## Caenorhabditis elegans PIH1 N-terminal domain-containing protein (CELE_F32D8.4)

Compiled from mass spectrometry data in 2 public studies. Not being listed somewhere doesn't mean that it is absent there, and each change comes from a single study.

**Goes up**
  whole adult Caenorhabditis elegans worms fed E. coli HT115 | ncl-1 RNAi vs control RNAi at adult day 2 | 1.5× (n=5)
  whole adult Caenorhabditis elegans worms fed E. coli HT115 | ncl-1 RNAi vs control RNAi at adult day 6 | 2× (n=5)

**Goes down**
  whole L1 larvae of Caenorhabditis elegans (wild type N2) | UV-B (60 mJ/cm2, 6 h) vs mock treatment | 1.5× (n=5)